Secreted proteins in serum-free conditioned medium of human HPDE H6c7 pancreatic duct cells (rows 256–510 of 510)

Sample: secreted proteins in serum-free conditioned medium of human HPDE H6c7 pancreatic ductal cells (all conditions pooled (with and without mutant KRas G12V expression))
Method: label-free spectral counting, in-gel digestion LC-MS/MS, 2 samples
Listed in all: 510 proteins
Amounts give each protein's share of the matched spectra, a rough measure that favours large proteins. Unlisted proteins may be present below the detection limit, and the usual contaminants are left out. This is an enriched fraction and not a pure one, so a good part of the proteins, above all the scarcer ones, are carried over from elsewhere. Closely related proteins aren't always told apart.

gene	protein name	abundance (ppm)	found in	known location
PRDX4	Peroxiredoxin-4	1000	2/2	cytoplasm and endoplasmic reticulum
H2BC4/H2BC5	Histone H2B type 1-C/E/F/G/I	1000	1/2	nucleus and chromosome
NID1	Nidogen-1	980	2/2	secreted and extracellular space
CCT3	T-complex protein 1 subunit gamma	960	2/2	cytoplasm
CD44	CD44 antigen	940	2/2	cell membrane and cell projection
ACO2	Aconitate hydratase, mitochondrial	940	2/2	mitochondrion
FAH	Fumarylacetoacetase	940	2/2	
PLOD2	Procollagen-lysine,2-oxoglutarate 5-dioxygenase 2	940	2/2	rough endoplasmic reticulum membrane
CCT2	T-complex protein 1 subunit beta	940	2/2	cytoplasm
FLRT2	Leucine-rich repeat transmembrane protein FLRT2	920	2/2	cell membrane and endoplasmic reticulum
GLOD4	Glyoxalase domain-containing protein 4	920	2/2	mitochondrion
THOP1	Thimet oligopeptidase	920	2/2	cytoplasm
FSTL1	Follistatin-related protein 1	920	2/2	secreted
V9HW84	cDNA FLJ51907, highly similar to Stress-70 protein, mitochondrial	920	2/2	
GALNT2	Polypeptide N-acetylgalactosaminyltransferase 2	920	2/2	Golgi and secreted
PSMB3	Proteasome subunit beta type-3	920	2/2	cytoplasm and nucleus
RACK1	Small ribosomal subunit protein RACK1	920	2/2	cell membrane and cytoplasm
TINAGL1	Tubulointerstitial nephritis antigen-like	920	2/2	secreted
ARPC4	Actin-related protein 2/3 complex subunit 4	920	2/2	cytoplasm and cytoskeleton
SERPINH1	Serpin H1	920	2/2	endoplasmic reticulum
EXT1	Exostosin-1	920	2/2	Golgi and endoplasmic reticulum
PLAU	Urokinase-type plasminogen activator	920	2/2	secreted
RNH1	Ribonuclease inhibitor	920	2/2	cytoplasm and nucleus
CYR61	Protein CYR61	920	2/2	
CAPZB	F-actin-capping protein subunit beta	890	2/2	cytoplasm and cytoskeleton
ALCAM	CD166 antigen	890	2/2	cell membrane and cell projection
RPL10A	Large ribosomal subunit protein uL1	890	2/2	cytoplasm
PRDX2	Peroxiredoxin-2	890	2/2	cytoplasm
QSOX2	Sulfhydryl oxidase 2	890	2/2	membrane and secreted
PGLS	6-phosphogluconolactonase	890	2/2	cytoplasm
ERAP1	Endoplasmic reticulum aminopeptidase 1	860	1/2	endoplasmic reticulum
CTSA	Lysosomal protective protein	820	2/2	lysosome
GCLC	Glutamate--cysteine ligase catalytic subunit	820	2/2	
CCT7	T-complex protein 1 subunit eta	820	2/2	cytoplasm
SGSH	N-sulphoglucosamine sulphohydrolase	820	2/2	lysosome
FBLN1	Fibulin-1	820	2/2	
BLMH	Bleomycin hydrolase	820	2/2	cytoplasm and cytoplasmic granule
SETSIP/SET	Protein SETSIP	790	2/2	cytoplasm and nucleus
ERP29	Endoplasmic reticulum resident protein 29	790	2/2	endoplasmic reticulum and melanosome
ANP32A	Acidic leucine-rich nuclear phosphoprotein 32 family member A	790	2/2	nucleus and cytoplasm
CCT8	T-complex protein 1 subunit theta	790	2/2	cytoplasm and cytoskeleton
ECHS1	Enoyl-CoA hydratase, mitochondrial	790	2/2	mitochondrion
C9orf64	UPF0553 protein C9orf64	790	2/2	
YWHAG	14-3-3 protein gamma	790	2/2	cytoplasm and cytosol
ACY1	Aminoacylase-1	790	2/2	cytoplasm
ATP6AP2	Renin receptor	790	2/2	endoplasmic reticulum and lysosome
SF3B3	Splicing factor 3B subunit 3	790	2/2	nucleus
CFB	Complement factor B	790	2/2	secreted and cell surface
TPT1	Translationally-controlled tumor protein	790	2/2	cytoplasm
NRDC	Nardilysin	790	2/2	mitochondrion and cell projection
NOMO1/NOMO2/NOMO3	BOS complex subunit NOMO1	790	2/2	endoplasmic reticulum
SERPINB1	Leukocyte elastase inhibitor	770	2/2	secreted and cytoplasm
PVRL1	Nectin-1	770	2/2	
SSB	Lupus La protein	770	2/2	nucleus
KYAT3	Kynurenine--oxoglutarate transaminase 3	770	2/2	
NAXE	NAD(P)H-hydrate epimerase	770	2/2	mitochondrion and secreted
NUCB1	Nucleobindin-1	770	2/2	Golgi and cytoplasm
ACO1	Cytoplasmic aconitate hydratase	770	2/2	
TXNDC5	Thioredoxin domain-containing protein 5	770	2/2	endoplasmic reticulum
PPP5C	Serine/threonine-protein phosphatase 5	770	2/2	nucleus and cytoplasm
CAPN1	Calpain-1 catalytic subunit	770	2/2	cytoplasm and cell membrane
FAM49B	Family with sequence similarity 49, member B, isoform CRA_a	770	2/2	
APEX1	DNA repair nuclease/redox regulator APEX1	770	2/2	nucleus and nucleolus
FABP5	Fatty acid-binding protein 5	770	2/2	cytoplasm and nucleus
TFRC	Transferrin receptor protein 1	750	2/2	cell membrane and melanosome
JUP	Junction plakoglobin	750	2/2	cell junction and adherens junction
ARHGDIA	Rho GDP-dissociation inhibitor 1	750	2/2	cytoplasm
CORO1C	Coronin-1C	750	2/2	cell membrane and cell projection
B3KVV6	cDNA FLJ41607 fis, clone CTONG3001370, highly similar to Homo sapiens alpha-2-macroglobulin-like 1 (A2ML1), mRNA	690	2/2	
IPO9	Importin-9	690	2/2	cytoplasm and nucleus
MAMDC2	MAM domain-containing protein 2	690	2/2	secreted and extracellular space
SCPEP1	Retinoid-inducible serine carboxypeptidase	690	2/2	secreted
COL12A1	Collagen alpha-1(XII) chain	690	2/2	secreted and extracellular space
ITGB4	Integrin beta-4	690	2/2	cell membrane and cell junction
NARS1	Asparagine--tRNA ligase, cytoplasmic	670	2/2	cytoplasm
MINPP1	Multiple inositol polyphosphate phosphatase 1	670	2/2	endoplasmic reticulum and secreted
OXCT1	Succinyl-CoA:3-ketoacid coenzyme A transferase 1, mitochondrial	670	2/2	mitochondrion
OTUB1	Ubiquitin thioesterase OTUB1	670	2/2	cytoplasm
GLA	Alpha-galactosidase A	670	2/2	lysosome
SERPINB8	Serpin B8	670	2/2	cytoplasm
CFL1	Cofilin-1	670	2/2	nucleus and cytoplasm
TMEM132A	Transmembrane protein 132A	670	2/2	Golgi and endoplasmic reticulum
EXT2	Exostosin-2	670	2/2	Golgi and endoplasmic reticulum
PPP1R7	Protein phosphatase 1 regulatory subunit 7	670	2/2	nucleus
SMPD1	Sphingomyelin phosphodiesterase	670	2/2	lysosome and lipid droplet
PSMB2	Proteasome subunit beta type-2	670	2/2	cytoplasm and nucleus
DPP7	Dipeptidyl peptidase 2	670	2/2	lysosome and cytoplasmic vesicle
AMIGO2	Amphoterin-induced protein 2	670	2/2	cell membrane and nucleus
HLA-C	HLA class I histocompatibility antigen, C alpha chain	670	2/2	cell membrane and endoplasmic reticulum
GUSB	Beta-glucuronidase	650	2/2	lysosome
CTBS	Di-N-acetylchitobiase	650	2/2	lysosome
PLOD3	Multifunctional procollagen lysine hydroxylase and glycosyltransferase LH3	650	2/2	rough endoplasmic reticulum and endoplasmic reticulum
XPNPEP1	Xaa-Pro aminopeptidase 1	650	2/2	cytoplasm and cytosol
TLN1	Talin-1	650	2/2	cell projection and ruffle membrane
HARS	Histidine--tRNA ligase, cytoplasmic	650	2/2	
CDH3	Cadherin-3	650	2/2	cell membrane
RAN	GTP-binding nuclear protein Ran	650	2/2	nucleus and cytoplasm
ERO1A	ERO1-like protein alpha	650	2/2	endoplasmic reticulum and Golgi
MIF	Macrophage migration inhibitory factor	650	2/2	secreted and cytoplasm
S100A2	Protein S100-A2	650	2/2	
BMP1	Bone morphogenetic protein 1	650	2/2	Golgi and secreted
EIF5A	Eukaryotic translation initiation factor 5A-1	650	2/2	cytoplasm and nucleus
PPIC	Peptidyl-prolyl cis-trans isomerase C	650	2/2	cytoplasm
XRCC5	X-ray repair cross-complementing protein 5	650	2/2	nucleus and nucleolus
ACAA2	3-ketoacyl-CoA thiolase, mitochondrial	650	2/2	mitochondrion
PPP3CA	Protein phosphatase 3 catalytic subunit alpha	650	2/2	cytoplasm and cell membrane
RNASET2	Ribonuclease T2	650	2/2	secreted and lysosome
CTSH	Pro-cathepsin H	650	2/2	lysosome
CS	Citrate synthase, mitochondrial	650	2/2	mitochondrion
MATN2	Matrilin-2	650	2/2	secreted
PSME3	Proteasome activator complex subunit 3	650	2/2	nucleus and cytoplasm
SOD2	Superoxide dismutase [Mn], mitochondrial	650	2/2	mitochondrion
MFGE8	Lactadherin	650	2/2	membrane and secreted
SIAE	Sialate O-acetylesterase	630	2/2	lysosome and cytoplasm
ECI1	Enoyl-CoA delta isomerase 1, mitochondrial	630	2/2	mitochondrion
CTNNA1	Catenin alpha-1	630	2/2	cytoplasm and cytoskeleton
OSMR	Oncostatin-M-specific receptor subunit beta	630	2/2	membrane
RDX	Radixin	630	2/2	cell membrane and cytoplasm
ANP32B	Acidic leucine-rich nuclear phosphoprotein 32 family member B	630	2/2	nucleus and cytoplasm
CFH	Complement factor H	630	2/2	secreted
IDUA	Alpha-L-iduronidase	630	2/2	lysosome
PSME2	Proteasome activator complex subunit 2	630	2/2	
okuribin	Nuclear envelope protein okuribin	610	1/2	
COPS4	COP9 signalosome complex subunit 4	610	1/2	cytoplasm and nucleus
FLNC	Filamin-C	550	2/2	cytoplasm and membrane
ALDH9A1	4-trimethylaminobutyraldehyde dehydrogenase	550	2/2	cytoplasm and cytosol
OLFML2A	Olfactomedin-like protein 2A	550	2/2	secreted
CCT6A	T-complex protein 1 subunit zeta	550	2/2	cytoplasm
PDCD6IP	Programmed cell death 6-interacting protein	550	2/2	cytoplasm and cytosol
NAPRT	Nicotinate phosphoribosyltransferase	530	2/2	cytoplasm and cytosol
DDR1	Discoidin domain receptor family, member 1, isoform CRA_b	530	2/2	
FTL	Ferritin light chain	530	2/2	cytoplasmic vesicle and autophagosome
ME1	NADP-dependent malic enzyme	530	2/2	cytoplasm
SERPINF1	Pigment epithelium-derived factor	530	2/2	secreted and melanosome
PRDX3	Thioredoxin-dependent peroxide reductase, mitochondrial	530	2/2	mitochondrion and cytoplasm
XRCC6	X-ray repair cross-complementing protein 6	530	2/2	nucleus and chromosome
EFNB1	Ephrin-B1	530	2/2	cell membrane and membrane raft
LDLR	Low-density lipoprotein receptor	530	2/2	cell membrane and membrane
COPS3	COP9 signalosome complex subunit 3	530	2/2	cytoplasm and nucleus
PSME1	Proteasome activator complex subunit 1	530	2/2	
GALNS	N-acetylgalactosamine-6-sulfatase	530	2/2	lysosome
RUVBL2	RuvB-like 2	530	2/2	nucleus and nucleoplasm
NRCAM	Neuronal cell adhesion molecule	530	2/2	cell membrane and cell projection
PPP2CA/PPP2CB	Serine/threonine-protein phosphatase 2A catalytic subunit alpha isoform	530	2/2	cytoplasm and nucleus
EEF1D	Elongation factor 1-delta	530	2/2	nucleus
SSBP1	Single-stranded DNA-binding protein, mitochondrial	530	2/2	mitochondrion
GPX3	Glutathione peroxidase 3	530	2/2	secreted
ARPC2	Actin-related protein 2/3 complex subunit 2	530	2/2	cytoplasm and cytoskeleton
HTRA1	Serine protease HTRA1	530	2/2	cell membrane and secreted
IL1RAP	Interleukin-1 receptor accessory protein	530	2/2	cell membrane and secreted
B4DSS7	cDNA FLJ56582, highly similar to NKG2D ligand 2	530	2/2	
RBBP4	Histone-binding protein RBBP4	510	2/2	nucleus and chromosome
JAG1	Protein jagged-1	510	2/2	membrane and cell membrane
ADSS2	Adenylosuccinate synthetase isozyme 2	510	2/2	cytoplasm and mitochondrion
CES2	Cocaine esterase	510	2/2	endoplasmic reticulum
SMS	Spermine synthase	510	2/2	
ILF3	Interleukin enhancer-binding factor 3	510	2/2	nucleus and nucleolus
TIMP2	Metalloproteinase inhibitor 2	510	2/2	secreted
GPR126	G-protein coupled receptor 126	510	2/2	
CAPN2	Calpain-2 catalytic subunit	510	2/2	cytoplasm and cell membrane
EPHB2	Ephrin type-B receptor 2	510	2/2	cell membrane and cell projection
CSTB	Cystatin-B	510	2/2	cytoplasm and nucleus
RCC2	Protein RCC2	510	2/2	nucleus and nucleolus
NPC2	Niemann-Pick disease, type C2, isoform CRA_a	510	2/2	
SUPT16H	FACT complex subunit SPT16	510	2/2	nucleus and chromosome
ARTS-1	Type 1 tumor necrosis factor receptor shedding aminopeptidase regulator, isoform CRA_a	490	1/2	
HNRNPR	Heterogeneous nuclear ribonucleoprotein R	490	1/2	nucleus and microsome
D3DPU2	Adenylyl cyclase-associated protein	490	1/2	
AIFM1	Apoptosis-inducing factor 1, mitochondrial	490	1/2	mitochondrion and cytoplasm
MSLN	Mesothelin	490	1/2	
FAM3C	Protein FAM3C	490	1/2	secreted and cytoplasmic vesicle
VASN	Vasorin	490	1/2	membrane and secreted
GSR	Glutathione reductase, mitochondrial	490	1/2	mitochondrion and cytoplasm
C1QBP	Complement component 1 Q subcomponent-binding protein, mitochondrial	490	1/2	mitochondrion and nucleus
CPQ	Carboxypeptidase Q	430	1/2	endoplasmic reticulum and Golgi
C1S	Complement C1s subcomponent	430	1/2	secreted and cell surface
CAP1	Adenylyl cyclase-associated protein 1	430	1/2	cell membrane
MMP1	Interstitial collagenase	430	1/2	secreted and extracellular space
FLRT3	Leucine-rich repeat transmembrane protein FLRT3	410	2/2	cell membrane and presynaptic cell membrane
SIRPA	Tyrosine-protein phosphatase non-receptor type substrate 1	410	2/2	membrane
IARS2	Isoleucine--tRNA ligase, mitochondrial	410	2/2	mitochondrion
ITGA6	Integrin alpha-6	410	2/2	cell membrane
SEMA4B	Semaphorin-4B	410	2/2	membrane
CCT4	T-complex protein 1 subunit delta	410	2/2	cytoplasm and melanosome
MGAT5	Alpha-1,6-mannosylglycoprotein 6-beta-N-acetylglucosaminyltransferase A	410	2/2	Golgi and secreted
OAT	Ornithine aminotransferase, mitochondrial	410	2/2	mitochondrion
NDST1	Bifunctional heparan sulfate N-deacetylase/N-sulfotransferase 1	410	2/2	Golgi
ENO2	Gamma-enolase	410	2/2	cytoplasm and cell membrane
GNPDA2	Glucosamine-6-phosphate deaminase 2	410	2/2	cytoplasm
SMPDL3A	Cyclic GMP-AMP phosphodiesterase SMPDL3A	410	2/2	secreted
SYNCRIP	Heterogeneous nuclear ribonucleoprotein Q	410	2/2	cytoplasm and microsome
SERPINB13	Serpin B13	410	2/2	cytoplasm
SERPINE2	Glia-derived nexin	410	2/2	secreted and extracellular space
AXL	Tyrosine-protein kinase receptor UFO	410	2/2	cell membrane
PYGB	Glycogen phosphorylase, brain form	410	2/2	
EIF3B	Eukaryotic translation initiation factor 3 subunit B	410	2/2	cytoplasm and stress granule
SOD1	Superoxide dismutase [Cu-Zn]	410	2/2	cytoplasm and nucleus
PTK7	Inactive tyrosine-protein kinase 7	410	2/2	membrane and cell junction
HSPH1	Heat shock protein 105 kDa	410	2/2	cytoplasm
ALDH2	Aldehyde dehydrogenase, mitochondrial	410	2/2	mitochondrion
ALDH1B1	Aldehyde dehydrogenase X, mitochondrial	410	2/2	mitochondrion
B4DE59	cDNA FLJ60424, highly similar to Junction plakoglobin	410	2/2	
ISOC1	Isochorismatase domain-containing protein 1	390	2/2	
FAHD1	Oxaloacetate tautomerase FAHD1, mitochondrial	390	2/2	mitochondrion and cytoplasm
RPS3	40S ribosomal protein S3	390	2/2	
NANS	N-acetylneuraminate-9-phosphate synthase	390	2/2	
TXNDC17	Thioredoxin domain-containing protein 17	390	2/2	cytoplasm
PPA1	Inorganic pyrophosphatase	390	2/2	cytoplasm
PCDH7	Protocadherin-7	390	2/2	cell membrane
RARS1	Arginine--tRNA ligase, cytoplasmic	390	2/2	cytoplasm and cytosol
TOR1B	Torsin-1B	390	2/2	endoplasmic reticulum and nucleus
RPL12	Large ribosomal subunit protein uL11	390	2/2	cytoplasm
MMUT	Methylmalonyl-CoA mutase, mitochondrial	390	2/2	mitochondrion and cytoplasm
CNPY2	Protein canopy homolog 2	390	2/2	endoplasmic reticulum
DSC2	Desmocollin-2	390	2/2	cell membrane and cell junction
A2ML1	Alpha-2-macroglobulin-like protein 1	390	2/2	secreted
HIBADH	3-hydroxyisobutyrate dehydrogenase, mitochondrial	390	2/2	mitochondrion
ADAM10	Disintegrin and metalloproteinase domain-containing protein 10	390	2/2	cell membrane and Golgi
GALC	Galactocerebrosidase	390	2/2	lysosome
FAM20B	Glycosaminoglycan xylosylkinase	390	2/2	Golgi
PAICS	Bifunctional phosphoribosylaminoimidazole carboxylase/phosphoribosylaminoimidazole succinocarboxamide synthetase	390	2/2	
SPTBN1	Spectrin beta chain, non-erythrocytic 1	390	2/2	cytoplasm and cytoskeleton
PRMT1	Protein arginine N-methyltransferase 1	390	2/2	nucleus and nucleoplasm
AKR1C1/AKR1C2/AKR1C3	Aldo-keto reductase family 1 member C1	390	2/2	cytoplasm and cytosol
CUTA	Protein CutA	390	2/2	
EML2	Echinoderm microtubule-associated protein-like 2	390	2/2	cytoplasm and cytoskeleton
INHBA	Inhibin beta A chain	390	2/2	secreted
TRIP10	Cdc42-interacting protein 4	390	2/2	cytoplasm and cytoskeleton
L1CAM	Neural cell adhesion molecule L1	390	2/2	cell membrane and cell projection
HADH	Hydroxyacyl-coenzyme A dehydrogenase, mitochondrial	390	2/2	mitochondrion
STIP1	Stress-induced-phosphoprotein 1	390	2/2	cytoplasm and nucleus
BCAT2	Branched-chain-amino-acid aminotransferase, mitochondrial	390	2/2	mitochondrion
ETF1	Eukaryotic peptide chain release factor subunit 1	390	2/2	cytoplasm
PSMC3	26S proteasome regulatory subunit 6A	390	2/2	cytoplasm and nucleus
HSPB1	Heat shock protein beta-1	390	2/2	cytoplasm and nucleus
MAT2A	S-adenosylmethionine synthase isoform type-2	390	2/2	
CCAR2	Cell cycle and apoptosis regulator protein 2	390	2/2	nucleus and cytoplasm
NASP	Nuclear autoantigenic sperm protein	390	2/2	cytoplasm and nucleus
MAN1B1	Endoplasmic reticulum mannosyl-oligosaccharide 1,2-alpha-mannosidase	390	2/2	endoplasmic reticulum
ARCN1	Coatomer subunit delta	390	2/2	cytoplasm and Golgi
AGA	N(4)-(beta-N-acetylglucosaminyl)-L-asparaginase	390	2/2	lysosome
ACTL6A	Actin-like protein 6A	390	2/2	nucleus
PFAS	Phosphoribosylformylglycinamidine synthase	390	2/2	cytoplasm
DDAH1	N(G),N(G)-dimethylarginine dimethylaminohydrolase 1	390	2/2	
AK2	Adenylate kinase 2, mitochondrial	360	1/2	mitochondrion
REXO2	Oligoribonuclease, mitochondrial	360	1/2	mitochondrion and cytoplasm
MACROH2A1	Core histone macro-H2A.1	360	1/2	nucleus and chromosome
GALNT7	N-acetylgalactosaminyltransferase 7	360	1/2	Golgi
FRAS1	Extracellular matrix organizing protein FRAS1	360	1/2	cell membrane
B4DPQ0	cDNA FLJ75066, highly similar to Homo sapiens complement component 1, r subcomponent (C1R), mRNA	360	1/2	
SEMA7A	Semaphorin-7A	360	1/2	cell membrane
COTL1	Coactosin-like protein	360	1/2	cytoplasm and cytoskeleton
NEU1	Sialidase-1	360	1/2	lysosome and cell membrane
LIPA	Lysosomal acid lipase/cholesteryl ester hydrolase	360	1/2	lysosome
POFUT1	GDP-fucose protein O-fucosyltransferase 1	360	1/2	endoplasmic reticulum